Brinp1 (BMP/retinoic acid-inducible neural-specific protein 1), Mus musculus [Q920P3]

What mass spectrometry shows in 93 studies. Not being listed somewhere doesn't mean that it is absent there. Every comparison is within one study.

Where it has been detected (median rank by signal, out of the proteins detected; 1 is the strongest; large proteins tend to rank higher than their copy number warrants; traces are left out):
  thalamus: #2500 of 8800 (1 study)
  cerebral cortex: #2300 of 6500 (10 studies, middle half 2100 to 2300)
  prefrontal cortex: #2300 of 5600 (4 studies, 1600 to 2700)
  brain: #2400 of 5900 (30 studies, middle half 2000 to 3200)
  hippocampus: #2200 of 5000 (27 studies, middle half 2000 to 2600)
  cultured hippocampal neurons: #2200 of 4400 (1 study)
  nucleus accumbens: #2600 of 5400 (1 study)
  cortex: #2700 of 5400 (2 studies, 2200 to 3200)
  striatum: #3100 of 7200 (4 studies, 2300 to 3900)
  mixed forebrain culture: #2200 of 3300 (1 study)
  hypothalamus: #3100 of 6700 (4 studies, 2200 to 4200)
  hippocampal neurons: #3400 of 7300 (2 studies, 2900 to 3900)
  retina: #3800 of 7300 (1 study)
  dentate gyrus: #3100 of 4700 (1 study)
  primary neurons: #4400 of 9200 (1 study)
  cortical neurons: #4100 of 7300 (2 studies, 4000 to 4200)
  kidney: #5200 of 11000 (1 study)
  liver: #5300 of 11000 (1 study)
  cerebellum: #4500 of 6900 (3 studies, 3300 to 4800)

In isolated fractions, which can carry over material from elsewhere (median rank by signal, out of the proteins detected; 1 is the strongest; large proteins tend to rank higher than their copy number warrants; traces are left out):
  cortical cultures, culture medium (Mus musculus with Human alphaherpesvirus 1): #150 of 2600 (1 study)
  cortical cultures, culture medium: #280 of 2500 (1 study)
  hippocampus, synaptosomes: #880 of 6400 (2 studies, 830 to 930)
  cerebral cortex, synaptosomes: #900 of 6400 (2 studies, 860 to 930)
  brain, membranes: #980 of 4300 (2 studies, 920 to 1000)
  cerebral cortex, cytosol: #1800 of 8200 (1 study)
  cerebral cortex, synaptoneurosomes: #2000 of 8600 (1 study)
  hippocampus, cytosol: #2300 of 7800 (1 study)

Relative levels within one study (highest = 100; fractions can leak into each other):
  brain 100, kidney 14, liver 14
  cerebral cortex 100, hippocampus 77, cerebellum 23
  brain 100, kidney 32, liver 30
  hippocampus 100, frontal cortex 100, olfactory bulb 75, septum 72, down to cerebellum 32

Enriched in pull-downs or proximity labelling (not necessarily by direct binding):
  light irradiation (100 mA) vs no light [biotin-labeled proteins enriched from mouse cerebellum after in vivo photo-proximity labeling with GRID2 nanobody Nb381-DBF and labeling reagent 3 (Hyd-PEG4-dBt)]: 3.8-fold (n=2)
  anti-IgLON5 antibody-induced IgLON5 cluster proximity labeling vs control IgG labeling [primary hippocampal neurons from wild-type neonatal mice cultured to DIV12, biotinylated by antibody-guided proximity labeling]: 2.8-fold (n=4)

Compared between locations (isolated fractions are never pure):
  isolated brain endothelial cells vs full brain tissue [Mus musculus]: quantified only in Full brain (n=4)
  cerebellum vs frontal cortex [Mus musculus]: 3.1-fold lower (n=8)
  dorsal spinal cord vs dorsal root ganglia [Mus musculus]: quantified only in Spinal cord (n=6)
  kidney vs brain [Mus musculus]: 7.3-fold lower (n=2)
  kidney vs brain [Mus musculus]: 3.1-fold lower (n=2)
  liver vs brain [Mus musculus]: 7.3-fold lower (n=2)
  liver vs brain [Mus musculus]: 3.3-fold lower (n=2)